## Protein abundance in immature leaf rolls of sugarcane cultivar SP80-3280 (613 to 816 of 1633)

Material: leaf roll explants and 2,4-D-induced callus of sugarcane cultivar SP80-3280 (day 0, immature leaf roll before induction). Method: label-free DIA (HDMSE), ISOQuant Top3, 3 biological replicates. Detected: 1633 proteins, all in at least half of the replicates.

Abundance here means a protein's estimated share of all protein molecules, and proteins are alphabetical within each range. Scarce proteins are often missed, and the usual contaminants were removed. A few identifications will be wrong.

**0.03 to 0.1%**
actin-related protein 4 (Sspon.01G0000620-2B); NHP2-like protein 1 (Sspon.01G0002060-1A); putative aconitate hydratase, cytoplasmic (Sspon.01G0002150-3C); phosphoserine aminotransferase 1, chloroplastic-like (Sspon.01G0003170-3C); Multiple organellar RNA editing factor 8, chloroplastic/mitochondrial (Sspon.01G0004230-3D); ADP-ribosylation factor-like protein 8a (Sspon.01G0005550-3D); 40S ribosomal protein S3a (Sspon.01G0006740-1A); probable inactive receptor kinase At1g48480 (Sspon.01G0007740-1A); 14 kDa zinc-binding protein (Sspon.01G0008600-1P); mitochondrial import receptor subunit TOM40-1 (Sspon.01G0008650-2B); ABC transporter I family member 6, chloroplastic (Sspon.01G0008940-3D); 10 kDa chaperonin, mitochondrial-like (Sspon.01G0010410-1A); Phospho-2-dehydro-3-deoxyheptonate aldolase 1, chloroplastic (Sspon.01G0011400-1A).
NADPH-dependent aldehyde reductase-like protein, chloroplastic (Sspon.01G0012220-1A); Guanosine nucleotide diphosphate dissociation inhibitor (Sspon.01G0012920-3D); putative glutathione S-transferase GSTU6 (Sspon.01G0013340-1A); probable glutathione S-transferase GSTU6 (Sspon.01G0013400-1A); heat shock protein, chloroplastic (Sspon.01G0016390-1A); monocopper oxidase-like protein SKU5 (Sspon.01G0021090-1A); probable serine protease EDA2 (Sspon.01G0021230-1A); lysine--tRNA ligase (Sspon.01G0022650-2B); acidic leucine-rich nuclear phosphoprotein 32-related protein 2 (Sspon.01G0025080-2C); beta-glucosidase 7 (Sspon.01G0025930-3C); succinate dehydrogenase subunit 5, mitochondrial (Sspon.01G0026140-2B); probable inactive receptor kinase RLK902 (Sspon.01G0026830-1A); glutamate decarboxylase 1 (Sspon.01G0027400-1A).
glucose-6-phosphate isomerase, cytosolic (Sspon.01G0028910-2B); inosine-5'-monophosphate dehydrogenase (Sspon.01G0029440-1A); actin-3 (Sspon.01G0031940-3D); 60S ribosomal protein L17 (Sspon.01G0032530-1A); 26S proteasome non-ATPase regulatory subunit 12 homolog A-like (Sspon.01G0032970-2D); Outer envelope pore protein 24, chloroplastic-like (Sspon.01G0033440-1A); T-complex protein 1 subunit gamma (Sspon.01G0035900-1B); probable NADH dehydrogenase [ubiquinone] 1 alpha subcomplex subunit 5, mitochondrial (Sspon.01G0042010-1P); basic blue protein-like (Sspon.01G0047020-1B); heat shock 70 kDa protein BIP2 (Sspon.01G0047060-1B); ras-related protein Rab11C (Sspon.01G0047980-1B); protein STRICTOSIDINE SYNTHASE-LIKE 3 (Sspon.01G0049240-1B); 26S proteasome regulatory subunit 4 homolog (Sspon.02G0000500-2P).
stress-related protein (Sspon.02G0001270-2D); polygalacturonase inhibitor 1 (Sspon.02G0004830-1A); eukaryotic translation initiation factor 2 gamma subunit (Sspon.02G0005080-1P); HOPM interactor 7 (Sspon.02G0005150-1A); probable V-type proton ATPase subunit H (Sspon.02G0005840-3C); COP9 signalosome complex subunit 7 isoform X3 (Sspon.02G0007340-1A); Serine carboxypeptidase-like (Sspon.02G0007660-1A); 3-dehydroquinate synthase, chloroplastic (Sspon.02G0009080-1A); Pyruvate dehydrogenase E1 component subunit beta-1, mitochondrial (Sspon.02G0010620-1P); nuclear transcription factor Y subunit C-6 (Sspon.02G0011880-3D); phospholipid:diacylglycerol acyltransferase 1 (Sspon.02G0013720-1A); phosphoenolpyruvate carboxylase 2 (Sspon.02G0016740-1A); nitrile-specifier protein 5 (Sspon.02G0022190-1A).
methylmalonate-semialdehyde dehydrogenase [acylating], mitochondrial (Sspon.02G0023160-1A); TPR domain containing protein (Sspon.02G0025080-2B); mavicyanin-like (Sspon.02G0026020-1A); probable pyridoxal 5'-phosphate synthase subunit PDX1.1 (Sspon.02G0026110-1A); 40S ribosomal protein S6 (Sspon.02G0027210-1A); probable prefoldin subunit 3 (Sspon.02G0028680-3C); Importin subunit beta-1 (Sspon.02G0029040-1A); serine hydroxymethyltransferase 4-like (Sspon.02G0029860-2B); pyruvate dehydrogenase E1 component subunit beta-3, chloroplastic (Sspon.02G0031490-1A); acetyl-CoA acetyltransferase, cytosolic 1-like (Sspon.02G0032500-3C); T-complex protein 1 subunit zeta 1 (Sspon.02G0032960-1B); T-complex protein 1 subunit zeta 1 (Sspon.02G0032960-2C); Cathepsin B-like cysteine proteinase 3 (Sspon.02G0036590-2C).
Eukaryotic translation initiation factor 3 subunit E (Sspon.02G0040990-1B); phospholipase d alpha 1 (Sspon.02G0045710-1B); GDSL esterase/lipase (Sspon.02G0047360-2D); ferredoxin-2, mitochondrial (Sspon.02G0048990-1C); probable mitochondrial import receptor subunit TOM20 (Sspon.03G0000390-2D); dolichyl-diphosphooligosaccharide--protein glycosyltransferase subunit 2 (Sspon.03G0000580-1A); Fructokinase-1 (Sspon.03G0001350-1A); stromal 70 kDa heat shock-related protein, chloroplastic-like (Sspon.03G0001660-1A); hexokinase-5 (Sspon.03G0006720-1P); plasminogen activator inhibitor 1 RNA-binding protein (Sspon.03G0007520-3D); ubiquitin-conjugating enzyme E2 36 (Sspon.03G0009210-1P); ubiquitin-conjugating enzyme E2 36 (Sspon.03G0009210-2P); ribokinase (Sspon.03G0009530-1P).
malate dehydrogenase, mitochondrial (Sspon.03G0010210-1A); protein SGT1 homolog (Sspon.03G0010960-1A); calcium-dependent protein kinase 1 (Sspon.03G0011050-1A); probable inactive receptor kinase At2g26730 (Sspon.03G0011640-1A); stress-response A/B barrel domain-containing protein HS1 (Sspon.03G0011920-1A); peroxidase 72-like (Sspon.03G0013610-1A); Peroxidase 1-like (Sspon.03G0015030-2P); isocitrate dehydrogenase (Sspon.03G0016690-1A); T-complex protein 1 subunit beta (Sspon.03G0017690-1A); T-complex protein 1 subunit beta (Sspon.03G0017690-2B); 2-alkenal reductase (NADP(+)-dependent) (Sspon.03G0017900-1P); cysteine synthase-like (Sspon.03G0017910-2B); fructose-bisphosphate aldolase 3, chloroplastic (Sspon.03G0018970-1A).
phospholipase D alpha 1 (Sspon.03G0021880-4D); FRIGIDA-like protein 4a (Sspon.03G0022260-4D); small nuclear ribonucleoprotein E (Sspon.03G0023910-1A); bark storage protein A (Sspon.03G0024800-3P); Geranylgeranyl transferase type-2 subunit alpha 1 (Sspon.03G0024960-3D); Villin-2 (Sspon.03G0027920-2D); glycylpeptide N-tetradecanoyltransferase 1 (Sspon.03G0031530-2D); probable anion transporter 4, chloroplastic (Sspon.03G0033360-1B); cell division cycle 5-like protein (Sspon.03G0044930-1D); protein BTR1 (Sspon.04G0000280-1P); alcohol dehydrogenase class-3 (Sspon.04G0000870-1A); transmembrane 9 superfamily member 11-like (Sspon.04G0001460-1A); leucine aminopeptidase 2, chloroplastic (Sspon.04G0001610-2C).
mitochondrial phosphate carrier protein 3, mitochondrial-like (Sspon.04G0002660-1P); ornithine carbamoyltransferase, chloroplastic (Sspon.04G0005370-1A); Acetylornithine deacetylase (Sspon.04G0005910-3D); GTP-binding protein YPTM2 (Sspon.04G0007070-1A); RAN GTPase-activating protein 2 (Sspon.04G0008350-2C); elongation factor Tu, chloroplastic (Sspon.04G0009080-1A); cytochrome b-c1 complex subunit Rieske, mitochondrial-like (Sspon.04G0011390-2B); gamma carbonic anhydrase-like 2, mitochondrial (Sspon.04G0011780-1P); 60S ribosomal protein L11 (Sspon.04G0014520-1A); dihydrolipoyllysine-residue acetyltransferase component 3 of pyruvate dehydrogenase complex, mitochondrial-like (Sspon.04G0014970-2B); 26S proteasome regulatory subunit S10B homolog B (Sspon.04G0015600-3D); probable 4-coumarate--CoA ligase 3 (Sspon.04G0017080-3C); tubulin beta chain (Sspon.04G0017520-1A).
Retrovirus-related Pol polyprotein LINE-1 (Sspon.04G0019100-2B); NADP-dependent D-sorbitol-6-phosphate dehydrogenase (Sspon.04G0019860-1A); putative arginine/serine-rich splicing factor (Sspon.04G0019890-4D); serine carboxypeptidase II-2 (Sspon.04G0022010-3P); copper transport protein ATX1-like isoform X2 (Sspon.04G0025740-1B); Nuclear transport factor 2 (NTF2) family protein with RNA binding (RRM-RBD-RNP motifs) domain (Sspon.04G0025950-2C); 26S proteasome regulatory subunit 7A (Sspon.04G0026340-1B); FAM10 family protein (Sspon.04G0033310-1C); protochlorophyllide reductase (Sspon.05G0000740-1A); 26S proteasome non-ATPase regulatory subunit 7 homolog A (Sspon.05G0001800-3D); polyadenylate-binding protein 2 (Sspon.05G0007530-1A); ultraviolet-B receptor UVR8 (Sspon.05G0011080-3C); protein disulfide isomerase-like 5-2 (Sspon.05G0011220-1A).
3-oxoacyl-[acyl-carrier-protein] reductase 4-like (Sspon.05G0013240-1A); RNA-binding protein-like (Sspon.05G0013270-1A); DNA-directed RNA polymerases II, IV and V subunit 11-like (Sspon.05G0014760-1A); chlorophyll a-b binding protein CP26, chloroplastic (Sspon.05G0016910-1A); dirigent protein 22-like (Sspon.05G0018120-2C); calcium-dependent protein kinase 24 (Sspon.05G0018290-1A); Pyruvate kinase 1, cytosolic (Sspon.05G0019670-1P); Cytochrome b-c1 complex subunit 9 (Sspon.05G0020120-1A); sm-like protein LSM7 (Sspon.05G0022720-2D); Transcription factor bHLH111 (Sspon.05G0023900-1B); putative mediator of RNA polymerase II transcription subunit 37c (Sspon.05G0026250-1B); eukaryotic peptide chain release factor GTP-binding subunit ERF3A (Sspon.05G0027020-1P); macrophage migration inhibitory factor homolog isoform X1 (Sspon.05G0030670-1B).
26S proteasome non-ATPase regulatory subunit 1 homolog A-like isoform X2 (Sspon.05G0037440-1D); histone H2B.3 (Sspon.06G0000650-1P); proteasome subunit beta type-1 (Sspon.06G0002600-1P); glycine--tRNA ligase, mitochondrial 1-like (Sspon.06G0002990-2B); Proline--tRNA ligase cytoplasmic (Sspon.06G0003740-1P); Probable L-ascorbate peroxidase 4, peroxisomal (Sspon.06G0003940-1A); NADH-ubiquinone oxidoreductase 20.9 kDa subunit-like (Sspon.06G0006030-1A); putative glucose-6-phosphate 1-epimerase (Sspon.06G0008490-1A); Obg-like ATPase 1 (Sspon.06G0009580-1A); Nucleolin 1 (Sspon.06G0009700-1A); Aldolase superfamily protein (Sspon.06G0011180-1A); salt stress-induced protein (Sspon.06G0011400-1A); UDP-glucose:2-hydroxyflavanone C-glucosyltransferase (Sspon.06G0012140-2D).
eukaryotic translation initiation factor 3 subunit G (Sspon.06G0012570-1A); SKP1-like protein 1 (Sspon.06G0013850-2B); Dolichyl-diphosphooligosaccharide--protein glycosyltransferase subunit 2 (Sspon.06G0022730-1B); Hypersensitive-induced response protein-like protein 1 (Sspon.07G0000350-1A); 40S ribosomal protein S12 (Sspon.07G0001500-1A); Fasciclin-like arabinogalactan protein 13 (Sspon.07G0002170-3C); glutamate synthase 2 (Sspon.07G0002550-3C); DNAJ heat shock N-terminal domain-containing protein (Sspon.07G0002960-1A); Histone deacetylase HDT2 (Sspon.07G0003330-2B); sulfite reductase [ferredoxin], chloroplastic (Sspon.07G0004610-1A); 40S ribosomal protein S26 (Sspon.07G0005730-1A); coatomer subunit zeta-1 (Sspon.07G0006260-1A); Uracil phosphoribosyltransferase (Sspon.07G0006570-1A).
patellin-3 isoform X2 (Sspon.07G0007390-1A); Putative patellin family protein (Sspon.07G0007390-4D); Rab GDP dissociation inhibitor alpha (Sspon.07G0007790-3C); alpha/beta-Hydrolases superfamily protein (Sspon.07G0008450-1A); Stem 28 kDa glycoprotein precursor (Sspon.07G0011360-4D); Heat shock 70 kDa protein 14 (Sspon.07G0011510-1P); Heat shock protein 4 (Sspon.07G0011520-1A); transketolase, chloroplastic (Sspon.07G0011900-1A); importin subunit alpha-1b (Sspon.07G0012540-4D); legumin-like protein (Sspon.07G0015170-1A); glycine dehydrogenase (decarboxylating), mitochondrial-like (Sspon.07G0018610-1A); probable L-ascorbate peroxidase 6, chloroplastic/mitochondrial (Sspon.07G0019530-1A); Protein RETICULATA-RELATED 4, chloroplastic (Sspon.07G0024170-2C).
40S ribosomal protein S10-1 (Sspon.07G0029580-2C); Crystal structure of the Sorghum bicolor dhurrinase 1 (Sspon.07G0034060-1P); Alanine--tRNA ligase (Sspon.07G0037810-1D); 2-oxoglutarate dehydrogenase, mitochondrial-like (Sspon.08G0000150-1A); putative disease resistance RPP13-like protein 1 (Sspon.08G0000390-3C); 60S ribosomal protein L27-3-like (Sspon.08G0003610-4D); V-type proton ATPase catalytic subunit A (Sspon.08G0004370-1A); serine/threonine-protein phosphatase 2A 65 kDa regulatory subunit A beta isoform isoform X1 (Sspon.08G0006290-2B); V-type proton ATPase subunit B 2-like (Sspon.08G0007100-2P); aldehyde dehydrogenase family 2 member B7, mitochondrial-like (Sspon.08G0010120-1A); Protein BOBBER 1 (Sspon.08G0011080-2B); peroxisomal multifunctional enzyme type 2 (Sspon.08G0011680-1A); triacylglycerol lipase OBL1-like (Sspon.08G0011900-4D).
lysM domain-containing GPI-anchored protein LYP6-like (Sspon.08G0012040-2B); Monocopper oxidase-like protein SKU5 (Sspon.08G0013070-1A); probable polygalacturonase (Sspon.08G0013210-1A); Acyl-coenzyme A oxidase (Sspon.08G0014240-1A); GDSL esterase/lipase (Sspon.08G0014550-1A); 3-oxoacyl-[acyl-carrier-protein] synthase I, chloroplastic (Sspon.08G0022510-1T); proteasome subunit beta type-7-A-like (Sspon.08G0024390-1B); proteasome subunit beta type-7-A-like (Sspon.08G0024390-1P); polyubiquitin isoform X19 (Sspon.08G0025330-1C).